**Mus musculus X-ray radiation resistance-associated protein 1 (Xrra1)**

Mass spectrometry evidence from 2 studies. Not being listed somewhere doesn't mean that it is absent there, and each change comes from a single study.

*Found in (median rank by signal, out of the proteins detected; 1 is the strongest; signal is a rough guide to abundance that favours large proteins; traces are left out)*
round spermatids  no. 4800 of 7000 (1 study)

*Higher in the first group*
round spermatids vs late diplotene spermatocytes, in sorted male germ cells from mouse testis: 2.2x (n=3)
early pachytene vs zygotene spermatocytes, in sorted male germ cells from mouse testis: quantified only in Early pachytene (n=3)

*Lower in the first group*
Mov10l1 conditional knockout vs littermate control, in testes of adult mice: 4.7x (n=5)